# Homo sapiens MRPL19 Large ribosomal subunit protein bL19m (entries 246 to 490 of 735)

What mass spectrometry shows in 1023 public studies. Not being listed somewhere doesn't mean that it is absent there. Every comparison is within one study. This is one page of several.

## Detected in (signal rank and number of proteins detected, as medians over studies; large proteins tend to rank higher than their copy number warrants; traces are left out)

143B cells: #1700 of 4500 (1 study)
cardiac organoids: #1900 of 5200 (2 studies, 1600 to 2200)
SD-1 cells: #2000 of 5700 (1 study)
T24 cells: #1400 of 3000 (3 studies, 1000 to 1800)
stem cell-derived cerebral organoids: #2000 of 5600 (1 study)
pancreatic islets: #2000 of 5800 (2 studies)
cervical squamous cell carcinoma cells: #2100 of 6300 (1 study)
A549-ACE2 cells (Homo sapiens with Severe acute respiratory syndrome-related coronavirus): #2000 of 5700 (1 study)
U2OS cells: #1900 of 5000 (19 studies, middle half 1500 to 2200)
liver endothelial cells: #2400 of 8400 (1 study)
SK-N-BE(2)-C cells: #1800 of 4700 (1 study)
glioblastoma cells: #2100 of 6400 (5 studies, 1400 to 3100)
nasal mucosa: #1700 of 4000 (1 study)
synovial membrane: #2200 of 7000 (1 study)
Ewing sarcoma cells: #2300 of 7300 (1 study)
neuroblastoma cells: #1700 of 3800 (1 study)
MelJuSo cells: #1900 of 5000 (2 studies, 1600 to 2200)
iPSC-derived cardioids: #1800 of 4600 (1 study)
OCI-AML3 cells: #1800 of 4300 (3 studies, 1400 to 2400)
PNT1A cells: #2000 of 5300 (1 study)
SW1990 cells: #2300 of 7000 (1 study)
WM239A cells: #2300 of 7200 (1 study)
HaCaT cells: #2100 of 5800 (5 studies, 710 to 2300)
brain microvascular endothelial cells: #1900 of 4900 (5 studies, 1800 to 2500)
THP-1 cells: #1900 of 5100 (13 studies, middle half 1400 to 2100)
T47D cells: #1800 of 4200 (8 studies, middle half 1600 to 1800)
intestinal organoid monolayers (Homo sapiens with microbial community): #2200 of 6300 (1 study)
MEL202 R625G-DEG cells: #2400 of 7900 (1 study)
EOL-1 cells: #2100 of 5900 (1 study)
RPE1 cells: #1700 of 3800 (4 studies, 1400 to 2100)
MDA-MB-231-LM2 cells: #2000 of 5600 (1 study)
HaCaT cells (Homo sapiens with Human alphaherpesvirus 1): #2100 of 5800 (1 study)
acute myeloid leukemia cells: #1800 of 4300 (1 study)
adrenal gland: #2200 of 6300 (3 studies, 1700 to 2300)
hESC-derived organoids: #2300 of 7200 (1 study)
U1 cells (Homo sapiens with Human immunodeficiency virus 1): #2200 of 6400 (1 study)
U251 cells: #2000 of 5400 (3 studies, 1500 to 3700)
HUVEC: #2200 of 6500 (5 studies, 1500 to 2500)
amniotic fluid cells: #1400 of 2700 (1 study)
MDA-MB-435 cells: #1200 of 2000 (1 study)
astrocytes (Homo sapiens with Severe acute respiratory syndrome coronavirus 2): #2100 of 5600 (1 study)
ME-1 cells: #2100 of 5800 (1 study)
KMS-34 cells: #1900 of 4700 (1 study)
HEK293T cells (Homo sapiens with Severe acute respiratory syndrome coronavirus 2): #2000 of 5200 (1 study)
Huh7 cells: #2400 of 7300 (10 studies, middle half 1400 to 2600)
cultured adipocytes: #2200 of 6000 (1 study)
blood outgrowth endothelial cells: #2500 of 8300 (1 study)
jejunal enterocytes: #2200 of 6200 (1 study)
Hs 578T cells: #2100 of 5600 (2 studies, 1900 to 2300)
medulloblastoma: #2400 of 7700 (2 studies, 1700 to 3200)
heart left ventricle: #2100 of 5500 (3 studies, 1400 to 2200)
RKO cells: #2200 of 5900 (7 studies, 1400 to 3900)
LP-1 cells: #2500 of 8100 (1 study)
dermal lymphatic endothelial cells: #1900 of 4600 (1 study)
heart: #1800 of 4300 (2 studies, 1800 to 1900)
U937 cells: #2100 of 5800 (5 studies, 1700 to 2400)
bladder cancer cell lines: #2000 of 4900 (1 study)
H4 neuroglioma cells: #1700 of 3500 (1 study)
myocardium: #1500 of 2800 (1 study)
KM12L4a cells: #2100 of 5600 (1 study)
ABC-1 cells: #1600 of 3300 (1 study)
UM-UC-3 cells: #1800 of 4100 (2 studies, 1700 to 1900)
jejunal enteroids: #2300 of 6700 (1 study)
anterior lens capsule: #2100 of 5500 (1 study)
OMM2.5 cells: #1600 of 3400 (1 study)
HT-1080 cells: #2000 of 5000 (5 studies, 1300 to 2700)
cardiac fibroblasts: #1800 of 3900 (1 study)
bile duct: #1900 of 4600 (1 study)
hTERT RPE-1 cells: #2500 of 7800 (2 studies, 2300 to 2700)
HPNE cells: #2000 of 4900 (1 study)
breast tumor: #1900 of 4600 (5 studies, 810 to 2000)
umbilical vein endothelial cells: #2100 of 5600 (4 studies, 1800 to 2700)
retinal pigment epithelium: #2400 of 7100 (1 study)
Caco-2 cells (Homo sapiens with Severe acute respiratory syndrome coronavirus 2): #2000 of 5100 (4 studies, 1400 to 3000)
kidney tubulointerstitium: #2400 of 6800 (1 study)
telencephalic organoids: #2200 of 5900 (1 study)
AML blasts: #2200 of 5800 (2 studies, 1400 to 2900)
hepatocyte-like cells: #1700 of 3300 (1 study)
SeAx cells: #1700 of 3500 (1 study)
GAMG cells: #2400 of 7000 (2 studies, 2300 to 2600)
HPAF-II cells: #2100 of 4900 (1 study)
differentiated neural progenitor cells: #2200 of 5900 (1 study)
left ventricle: #2100 of 5000 (5 studies, 1900 to 2400)
HLE-B3 cells: #2000 of 4600 (1 study)
hepatic progenitor cells: #1700 of 3400 (1 study)
double-positive cells: #2200 of 5800 (1 study)
SNU-C5 cells (Homo sapiens with Escherichia coli): #2800 of 9100 (1 study)
iPSC-derived podocytes: #1700 of 3400 (1 study)
GP2d cells: #2300 of 6200 (1 study)
skin tumor: #2400 of 6500 (1 study)
HAP1 cells: #2500 of 7100 (11 studies, middle half 2100 to 2900)
skin: #2000 of 4800 (3 studies, 1400 to 2700)
PeTa cells: #1800 of 3700 (1 study)
KM12SM cells: #2400 of 6700 (1 study)
MUTZ-3 cells: #1900 of 4200 (1 study)
right atrium: #2200 of 5200 (2 studies, 1900 to 2400)
DKFZ-BT66 cells: #2300 of 5700 (1 study)
AC16 cells: #2400 of 6500 (2 studies, 1900 to 2900)
keratinocytes: #1900 of 4200 (4 studies, 900 to 2400)
jejunal mucosa: #2400 of 6400 (1 study)
MDA-MB-231 cells: #2100 of 5000 (28 studies, middle half 1800 to 2400)
neurons: #2300 of 5800 (1 study)
SKM-1 cells: #2300 of 6000 (1 study)
brain: #2200 of 5500 (2 studies, 2200 to 2300)
fibroblasts: #2300 of 5700 (6 studies, 1200 to 3200)
iPSC-derived midbrain dopaminergic neurons: #2500 of 6800 (2 studies, 2300 to 2700)
QH cells: #1800 of 3500 (1 study)
T2 cells: #2100 of 4700 (1 study)
ARPE-19 cells: #2500 of 6600 (2 studies, 2100 to 2800)
skeletal muscle: #1800 of 3700 (4 studies, 1300 to 2900)
bone marrow plasma cells: #2200 of 4900 (2 studies, 1800 to 2500)
Ewing sarcoma xenograft tumors (Homo sapiens with Mus musculus): #2300 of 5600 (1 study)
C-28/I2 cells: #1900 of 3800 (1 study)
luminal progenitor cells: #2300 of 5800 (1 study)
hepatic stellate cells: #2500 of 6400 (1 study)
KG-1 cells: #2400 of 6000 (1 study)
HFFF-TERT fibroblasts (Homo sapiens with Vaccinia virus): #2600 of 6900 (2 studies, 2000 to 3100)
hepatocytes: #1900 of 4000 (4 studies, 1600 to 2200)
SNU-C5 cells: #2700 of 8000 (1 study)
Hep3B2.1-7 cells: #2500 of 6600 (1 study)
UMRC-2 cells: #1500 of 2400 (1 study)
exocrine pancreas parenchyma: #2400 of 5900 (1 study)
triple-negative breast cancer cells: #1500 of 2300 (1 study)
RC-K8 cells: #2700 of 7800 (1 study)
RS4;11 cells: #2400 of 5800 (1 study)
pancreatic β-like cell spheroids: #1500 of 2400 (1 study)
A549 cells (Homo sapiens with Severe acute respiratory syndrome coronavirus 2): #2000 of 4100 (4 studies, 1700 to 4100)
SW1710 cells: #1600 of 2500 (1 study)
Capan-2 cells: #2200 of 4900 (1 study)
NB4 cells: #2400 of 6000 (1 study)
THP-1 macrophages: #2300 of 5500 (6 studies, 1700 to 2700)
adipocytes: #1700 of 3000 (1 study)
esophagus: #2400 of 5900 (2 studies, 1300 to 3500)
NALM-6 cells: #2800 of 8100 (1 study)
iris: #1600 of 2800 (1 study)
A375 cells: #2400 of 5900 (12 studies, middle half 1900 to 2900)
podocytes: #1700 of 2900 (1 study)
DKFZ-BT40 cells: #2400 of 5600 (1 study)
kidney cortex: #2100 of 4600 (2 studies, 2000 to 2200)
peripheral blood AML blasts: #2300 of 5500 (1 study)
coronary artery endothelial cells: #2200 of 4800 (2 studies, 1800 to 2600)
Jurkat cells: #2600 of 6800 (11 studies, middle half 2000 to 2900)
temporal artery: #2100 of 4200 (1 study)
1BR3-hTERT cells: #2700 of 7400 (1 study)
HK-2 cells (Homo sapiens with Severe acute respiratory syndrome coronavirus 2): #2100 of 4300 (1 study)
SET-2 cells: #2400 of 5900 (1 study)
imBMEP-A cells: #1900 of 3500 (1 study)
PL-21 cells: #2400 of 5700 (1 study)
SCC13 cells: #2100 of 4400 (1 study)
AsPC-1 cells: #2300 of 5300 (2 studies, 2200 to 2400)
A431/CCKBR cells: #1900 of 3500 (1 study)
T cells: #2200 of 4800 (4 studies, 1700 to 3000)
peripheral blood leukemia cells: #2400 of 5600 (3 studies, 2300 to 2900)
foreskin fibroblasts: #2400 of 5800 (2 studies, 1700 to 3200)
iPSC-derived neuronal cells: #2800 of 7600 (1 study)
bronchoalveolar lavage fluid: #2200 of 4600 (1 study)
Burkitt lymphoma tumor: #2200 of 4900 (1 study)
adrenal medulla: #1600 of 2400 (1 study)
RMG-1 cells: #1600 of 2500 (1 study)
kidney: #1900 of 3600 (6 studies, 1100 to 3300)
lymphoblastoid cells: #1900 of 3600 (2 studies, 1600 to 2300)
endothelial cells: #2100 of 4300 (1 study)
OCI-AML5 cells: #2500 of 5900 (1 study)
HEL92.1.7 cells: #2500 of 5800 (1 study)
HepaRG cells: #1600 of 2400 (1 study)
ovarian tumor: #2800 of 7300 (3 studies, 2300 to 2900)
LGG275 astrocytoma cells: #2400 of 5300 (1 study)
brown adipocytes: #1800 of 3100 (1 study)
exocrine pancreas: #2500 of 5800 (2 studies, 2300 to 2600)
H1792 cells: #1800 of 2900 (1 study)
ovarian clear cell carcinoma cells: #2500 of 6100 (1 study)
glioblastoma stem cells: #1800 of 2900 (2 studies, 1200 to 2300)
blastocyst: #2500 of 5800 (1 study)
SCC61 cells: #1900 of 3300 (1 study)
N/TERT keratinocytes: #2200 of 4700 (1 study)
skin fibroblasts: #2200 of 4500 (6 studies, 1500 to 2600)
dermal microvascular endothelial cells: #2700 of 6700 (2 studies, 1200 to 4200)
MM6 cells: #2500 of 5900 (1 study)
SK-HEP-1 cells: #2000 of 3600 (1 study)
iPSC-derived myoblasts: #2500 of 5700 (1 study)
OE33 cells: #2200 of 4600 (2 studies, 2000 to 2400)
cultured breast cell line: #2800 of 6900 (1 study)
SUM159PT cells: #2500 of 5600 (5 studies, 1900 to 3800)
skull bone marrow: #2200 of 4300 (1 study)
brain organoids (Homo sapiens with Oropouche virus): #2400 of 5200 (1 study)
HFFF-TERT fibroblasts: #2800 of 6900 (2 studies, 2400 to 3100)
iPSC-derived neural cells: #3000 of 8300 (1 study)
COR-L24 cells: #3100 of 8500 (1 study)
chronic lymphocytic leukemia cells: #2100 of 4000 (2 studies, 1900 to 2400)
DLD-1 cells: #2300 of 4600 (7 studies, 1200 to 2700)
enteroids: #2700 of 6300 (1 study)
LX-2 cells: #2900 of 7300 (2 studies, 2700 to 3100)
iPSC-derived dopaminergic neurons: #3200 of 8800 (1 study)
HPAC cells: #2600 of 6100 (1 study)
OCI-AML2 cells: #2500 of 5200 (2 studies, 2000 to 2900)
A-498 cells: #2900 of 7400 (1 study)
ACHN cells: #2000 of 3400 (1 study)
OPM-2 cells: #3100 of 8100 (1 study)
pelvis: #2500 of 5400 (1 study)
HUVEC-CS cells: #2600 of 5900 (1 study)
ovarian carcinoma: #2300 of 4400 (1 study)
iPSC-derived astrocytes (Homo sapiens with JC polyomavirus): #3000 of 7600 (1 study)
KG-1a cells: #2600 of 6000 (1 study)
MRC-5 cells (Homo sapiens with Simian adenovirus Y25 with Severe acute respiratory syndrome coronavirus 2): #2600 of 5900 (1 study)
IMR-32 cells: #1900 of 3200 (1 study)
SK-MEL-239 cells: #2400 of 4700 (1 study)
Panc 10.05 cells: #2500 of 5500 (1 study)
MRC-5 cells: #2600 of 5900 (1 study)
AC16 cells (Homo sapiens with Severe acute respiratory syndrome coronavirus 2): #2300 of 4400 (1 study)
lung microvascular endothelial cells: #2300 of 4600 (1 study)
Caki-1 cells: #2000 of 3400 (1 study)
D283 Med cells: #3400 of 9600 (1 study)
LM3 cells: #2500 of 5300 (1 study)
ML-2 cells: #2600 of 5800 (1 study)
C3A cells: #2000 of 3400 (1 study)
soleus muscle: #2400 of 4700 (2 studies, 1800 to 3000)
UPMD2 cells: #2000 of 3200 (1 study)
THP-1 cells (Homo sapiens with Semliki Forest virus): #2400 of 4900 (1 study)
LPS141 cells: #2800 of 6600 (1 study)
iPSC-derived macrophages: #2500 of 5300 (3 studies, 2400 to 2800)
UT-7 cells: #2700 of 5900 (1 study)
placenta barrier model: #2900 of 7000 (1 study)
mesenchymal stem cells: #2500 of 5100 (4 studies, 1200 to 3800)
low-grade serous ovarian cancer cells: #2000 of 3400 (1 study)
H9 embryonic stem cells: #2400 of 4600 (1 study)
PC-3 and PC-3M cells: #1800 of 2600 (1 study)
OCI cells: #1900 of 2900 (1 study)
tumor pericytes: #2600 of 5600 (1 study)
glioblastoma primary cells: #2000 of 3200 (1 study)
TIG-3 cells: #2900 of 6700 (1 study)
LNCaP AI cells: #2900 of 6700 (1 study)
pelvis bone marrow: #2600 of 5500 (1 study)
iPSC-derived retinal pigment epithelium: #3100 of 7600 (1 study)
prefrontal cortex: #3300 of 8500 (1 study)
intracellular in epithelial cells (Pseudomonas aeruginosa with Homo sapiens): #2300 of 4200 (1 study)
JSQ-3 cells: #2000 of 3300 (1 study)
SK-N-SH cells: #2100 of 3300 (1 study)
Mono-Mac-6 cells: #2800 of 6000 (1 study)
SK-N-SH cells (Homo sapiens with Japanese encephalitis virus): #2000 of 3200 (1 study)
kidney tubular epithelial cells: #3500 of 9200 (1 study)
JeKo-1 cells: #2700 of 5500 (1 study)
RPTEC/TERT1 cells: #2300 of 4000 (1 study)
CD8+ T cells: #2000 of 2900 (1 study)
HGEK-16 gingival keratinocytes (Homo sapiens with Aggregatibacter aphrophilus with Aggregatibacter actinomycetemcomitans): #2100 of 3300 (1 study)
HGEK-16 gingival keratinocytes: #2000 of 3100 (1 study)